**Acinetobacter baumannii rpsO, 30S ribosomal protein S15**

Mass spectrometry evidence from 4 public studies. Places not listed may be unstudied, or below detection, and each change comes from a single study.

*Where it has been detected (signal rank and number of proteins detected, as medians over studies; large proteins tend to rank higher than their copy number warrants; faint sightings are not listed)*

- cultured cells: #95 of 1800 (3 studies, 39 to 160)

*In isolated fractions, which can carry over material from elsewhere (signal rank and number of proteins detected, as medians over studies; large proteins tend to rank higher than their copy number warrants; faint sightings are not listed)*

- cultured cells, culture medium: #210 of 820 (1 study)

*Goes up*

- Acinetobacter baumannii ATCC 19606 cells | xanthocillin X vs DMSO | 1.6-fold (n=4)